**Later versus early growth of Alteromonas macleodii MIT1002 on glucose plus acetate**

Alteromonas macleodii MIT1002, a copiotrophic marine gammaproteobacterium, was grown in batch culture on a mixture of glucose and acetate. Whole-cell proteomes were compared between an earlier and a later time point of growth. Over a batch cycle, substrates are consumed and cells adjust their uptake and metabolic machinery.

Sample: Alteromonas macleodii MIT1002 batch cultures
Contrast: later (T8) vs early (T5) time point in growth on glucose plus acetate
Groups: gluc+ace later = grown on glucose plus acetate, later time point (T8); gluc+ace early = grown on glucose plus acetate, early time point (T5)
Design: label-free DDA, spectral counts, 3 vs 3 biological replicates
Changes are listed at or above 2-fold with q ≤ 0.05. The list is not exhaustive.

Of 2110 proteins compared, 19 were higher and 81 lower in “gluc+ace later” than in “gluc+ace early”.

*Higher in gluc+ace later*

| Gene or accession | Protein | Fold | Replicates agreeing | q |
| --- | --- | --- | --- | --- |
| VTP50358.1 | Choline dehydrogenase | 11× | 3/3 | 0.04 |
| VTP51608.1 | tRNA-i(6)A37 thiotransferase enzyme MiaB | 6.1× | 3/3 | 0.03 |
| VTP50977.1 |  | 4.9× | 3/3 | 0.01 |
| VTP52252.1 | beta subunit | 4.8× | 3/3 | 0.008 |
| VTP50352.1 | Sugar phosphate isomerase/epimerase | 4× | 3/3 | 0.04 |
| VTP52476.1 | SSU ribosomal protein S12P methylthiotransferase | 3.3× | 3/3 | 0.02 |
| VTP53169.1 | electron-transferring-flavoprotein dehydrogenase | 3.3× | 3/3 | 0.01 |
| VTP54610.1 | membrane dipeptidase | 3.1× | 3/3 | 0.02 |
| VTP51087.1 | 5-methyltetrahydrofolate--homocysteine methyltransferase | 2.9× | 3/3 | 0.04 |
| VTP54116.1 | 4-hydroxy-3-methylbut-2-en-1-yl diphosphate synthase | 2.8× | 3/3 | 0.02 |
| VTP50001.1 | DNA gyrase subunit B | 2.7× | 3/3 | 0.05 |
| VTP54114.1 | histidyl-tRNA synthetase | 2.5× | 3/3 | 0.02 |
| VTP52380.1 | glutamate-5-semialdehyde dehydrogenase | 2.5× | 3/3 | 0.04 |
| VTP51088.1 | methionine synthase (B12-dependent) | 2.3× | 3/3 | 0.02 |
| VTP50976.1 |  | 2.2× | 3/3 | 0.01 |
| VTP53633.1 | amidophosphoribosyltransferase | 2.2× | 3/3 | 0.04 |
| VTP53167.1 | electron transfer flavoprotein beta subunit | 2.1× | 3/3 | 0.02 |
| VTP50066.1 | Cytochrome c5 | 2.1× | 3/3 | 0.03 |
| VTP54879.1 | cystathione beta-lyase | 2.1× | 3/3 | 0.04 |

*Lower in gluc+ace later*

| Id | Description | Fold | Replicates agreeing | q |
| --- | --- | --- | --- | --- |
| VTP52146.1 | TonB-dependent Receptor Plug Domain | 13× | 3/3 | 0.009 |
| VTP51952.1 | Polyketide cyclase / dehydrase and lipid transport | 12× | 3/3 | 0.04 |
| VTP55913.1 | dedicated sortase system histidine kinase | 10× | 3/3 | 0.02 |
| VTP50210.1 | MSHA biogenesis protein MshQ | 9.8× | 3/3 | 0.01 |
| VTP50708.1 | hypothetical protein MIT1002_00730 | 8.9× | 3/3 | 0.02 |
| VTP50329.1 | CopA family | 8.4× | 3/3 | 0.02 |
| VTP55950.1 | Protein of unknown function (DUF3450) | 8× | 3/3 | 0.02 |
| VTP56180.1 | TonB-dependent receptor | 7.7× | 3/3 | 0.006 |
| VTP50132.1 | methyl-accepting chemotaxis protein | 7.7× | 3/3 | 0.03 |
| VTP52650.1 | hypothetical protein MIT1002_02021 | 7.6× | 3/3 | 0.008 |
| VTP51125.1 | TonB-dependent Receptor Plug Domain | 7.4× | 3/3 | 0.01 |
| VTP50748.1 | Signal transduction histidine kinase | 7× | 3/3 | 0.05 |
| VTP55948.1 | outer membrane transport energization protein ExbB | 6.4× | 3/3 | 0.006 |
| VTP55941.1 | Tetratricopeptide repeat-containing protein | 6× | 3/3 | 0.007 |
| VTP54628.1 | diguanylate cyclase (GGDEF) domain-containing protein | 5.8× | 3/3 | 0.02 |
| VTP53626.1 | Carboxypeptidase C (cathepsin A) | 5.8× | 3/3 | 0.02 |
| VTP55958.1 | catecholate siderophore receptor | 5.7× | 3/3 | 0.01 |
| VTP55523.1 | Na+/proline symporter | 5.6× | 3/3 | 0.03 |
| VTP53179.1 | methyl-accepting chemotaxis protein | 5.4× | 3/3 | 0.006 |
| VTP51242.1 | Protein of unknown function (DUF3379) | 5.2× | 3/3 | 0.02 |
| VTP55954.1 | FMN-dependent dehydrogenase | 5× | 3/3 | 0.05 |
| VTP52638.1 | 2-oxoisovalerate dehydrogenase E2 component (dihydrolipoyl transacylase) | 5× | 3/3 | 0.01 |
| VTP52186.1 | iron complex outermembrane recepter protein | 4.9× | 3/3 | 0.009 |
| VTP55540.1 | hypothetical protein MIT1002_03517 | 4.9× | 3/3 | 0.009 |
| VTP50706.1 | membrane fusion protein | 4.9× | 3/3 | 0.04 |
| VTP54320.1 | iron complex outermembrane recepter protein | 4.8× | 3/3 | 0.006 |
| VTP55807.1 | von Willebrand factor type A domain-containing protein | 4.5× | 3/3 | 0.03 |
| VTP55976.1 | LSU ribosomal protein L12P | 4× | 3/3 | 0.009 |
| VTP50076.1 | outer-membrane receptor for ferric coprogen and ferric-rhodotorulic acid | 3.9× | 3/3 | 0.006 |
| VTP50895.1 | outer membrane receptor for ferrienterochelin and colicins | 3.8× | 3/3 | 0.007 |
| VTP56132.1 | hemoglobin/transferrin/lactoferrin receptor protein | 3.8× | 3/3 | 0.007 |
| VTP50339.1 | Outer membrane receptor proteins | 3.8× | 3/3 | 0.006 |
| VTP54555.1 | type IV pilus assembly protein PilA | 3.8× | 3/3 | 0.01 |
| VTP51141.1 | Outer membrane receptor proteins | 3.8× | 3/3 | 0.02 |
| VTP56340.1 | hemoglobin/transferrin/lactoferrin receptor protein | 3.7× | 3/3 | 0.02 |
| VTP55580.1 | methyl-accepting chemotaxis protein | 3.7× | 3/3 | 0.008 |
| VTP53502.1 | Methyl-accepting chemotaxis protein | 3.7× | 3/3 | 0.02 |
| VTP50695.1 | vitamin B12 transporter | 3.7× | 3/3 | 0.008 |
| VTP53293.1 | TonB-dependent Receptor Plug Domain | 3.6× | 3/3 | 0.01 |
| VTP56178.1 | Glycosyl hydrolases family 16 | 3.6× | 3/3 | 0.02 |
| VTP55952.1 | ferric enterobactin receptor | 3.5× | 3/3 | 0.008 |
| VTP51960.1 | 3-methylcrotonoyl-CoA carboxylase | 3.5× | 3/3 | 0.006 |
| VTP56630.1 | Protein of unknown function (DUF3014) | 3.4× | 3/3 | 0.05 |
| VTP55020.1 | iron complex outermembrane recepter protein | 3.4× | 3/3 | 0.006 |
| VTP50187.1 | TonB-dependent receptor | 3.4× | 3/3 | 0.02 |
| VTP55772.1 | Imidazolonepropionase | 3.3× | 3/3 | 0.01 |
| VTP50613.1 | methyl-accepting chemotaxis sensory transducer with Cache sensor | 3.2× | 3/3 | 0.008 |
| VTP52668.1 | Protein of unknown function (DUF1302) | 3× | 3/3 | 0.02 |
| VTP54442.1 | hypothetical protein MIT1002_02951 | 3× | 3/3 | 0.02 |
| VTP51244.1 | DUF885 familyt | 2.9× | 3/3 | 0.008 |
| VTP55519.1 | cation/acetate symporter | 2.9× | 3/3 | 0.008 |
| VTP51962.1 | methylglutaconyl-CoA hydratase | 2.9× | 3/3 | 0.01 |
| VTP54426.1 | Ca-activated chloride channel family protein | 2.8× | 3/3 | 0.008 |
| VTP56186.1 | 4-beta-glucosidase | 2.8× | 3/3 | 0.05 |
| VTP55768.1 | iron complex outermembrane recepter protein | 2.7× | 3/3 | 0.01 |
| VTP56338.1 | Uncharacterized conserved protein | 2.6× | 3/3 | 0.02 |
| VTP50710.1 | Methyl-accepting chemotaxis protein | 2.6× | 3/3 | 0.04 |
| VTP52636.1 | 2-oxoisovalerate dehydrogenase E1 component beta subunit | 2.6× | 3/3 | 0.02 |
| VTP52774.1 | hypothetical protein MIT1002_02083 | 2.5× | 3/3 | 0.04 |
| VTP51966.1 | isovaleryl-CoA dehydrogenase | 2.5× | 3/3 | 0.02 |
| VTP52962.1 | L-alanine dehydrogenase | 2.5× | 3/3 | 0.01 |
| VTP52634.1 | 2-oxoisovalerate dehydrogenase E1 component alpha subunit | 2.5× | 3/3 | 0.009 |
| VTP50386.1 | peptidyl-dipeptidase Dcp | 2.5× | 3/3 | 0.008 |
| VTP50125.1 | membrane fusion protein | 2.4× | 3/3 | 0.01 |
| VTP53319.1 | Long-chain acyl-CoA synthetase (AMP-forming) | 2.4× | 3/3 | 0.02 |
| VTP51390.1 | catecholate siderophore receptor | 2.4× | 3/3 | 0.008 |
| VTP51122.1 | leucine dehydrogenase | 2.4× | 3/3 | 0.03 |
| VTP55684.1 | SSU ribosomal protein S8P | 2.3× | 3/3 | 0.01 |
| VTP52566.1 | hypothetical protein MIT1002_01978 | 2.3× | 3/3 | 0.02 |
| VTP52676.1 | glutamate dehydrogenase (NAD) | 2.3× | 3/3 | 0.009 |
| VTP53275.1 | protein of unknown function (DUF5117) | 2.3× | 3/3 | 0.03 |
| VTP51964.1 | 3-methylcrotonyl-CoA carboxylase beta subunit | 2.2× | 3/3 | 0.01 |
| VTP56450.1 | phosphoenolpyruvate carboxykinase (ATP) | 2.2× | 3/3 | 0.01 |
| VTP54531.1 | hypothetical protein MIT1002_02997 | 2.2× | 3/3 | 0.02 |
| VTP50600.1 | nickel superoxide dismutase | 2.2× | 3/3 | 0.03 |
| VTP51099.1 | endothelin-converting enzyme Metallo peptidase. MEROPS family M13 | 2.1× | 3/3 | 0.04 |
| VTP51738.1 | 2-dioxygenase | 2× | 3/3 | 0.02 |

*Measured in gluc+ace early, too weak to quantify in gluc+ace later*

| Gene or accession | Description | Replicates detected |
| --- | --- | --- |
| VTP54316.1 | diguanylate cyclase/phosphodiesterase | 3/3 |
| VTP50707.1 | multidrug efflux pump | 3/3 |
| VTP56336.1 | EF hand | 3/3 |
| VTP52066.1 | Signal transduction histidine kinase | 3/3 |

Many TonB-dependent outer membrane receptors fall at the later time point, along with a catecholate siderophore receptor, ExbB and methyl-accepting chemotaxis proteins. This points to reduced investment in nutrient and iron scavenging and in chemotaxis. Choline dehydrogenase rises about 11-fold, and two entries for B12-dependent methionine synthase increase.